# Csf1 Macrophage colony-stimulating factor 1, Rattus norvegicus

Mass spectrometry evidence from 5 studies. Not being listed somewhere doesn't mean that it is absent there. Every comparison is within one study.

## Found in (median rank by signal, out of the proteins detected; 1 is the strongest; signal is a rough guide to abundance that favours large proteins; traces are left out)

• bone marrow mesenchymal stromal cells: rank 3000 of 7300 (1 study)
• glomerulus: rank 3800 of 6200 (1 study)

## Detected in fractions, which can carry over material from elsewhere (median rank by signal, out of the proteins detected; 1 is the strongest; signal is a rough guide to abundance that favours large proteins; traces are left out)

• C6 cells, culture medium: rank 97 of 630 (1 study)

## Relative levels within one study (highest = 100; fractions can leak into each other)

• microvascular fragment spheroids 100, angiotumoroids 43, tumor cell spheroids 11

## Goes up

• angiotumoroid (tumor cells plus microvascular fragments) vs tumor cell spheroid — angiotumoroids of primary rat breast tumor cells co-cultured with adipose-derived microvascular fragments in low-attachment culture vs spheroids of primary rat breast tumor cells grown in low-attachment culture — 3.9× (n=4)
• 3 h after oleic acid vs before treatment — lung tissue of rats — 2.2× (n=3)
• 6 h after oleic acid vs before treatment — lung tissue of rats — 1.9× (n=3)

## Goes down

• angiotumoroid (tumor cells plus microvascular fragments) vs microvascular fragment spheroid — angiotumoroids of primary rat breast tumor cells co-cultured with adipose-derived microvascular fragments in low-attachment culture vs spheroids of rat adipose-derived microvascular fragments grown in low-attachment culture — 2.3× (n=4)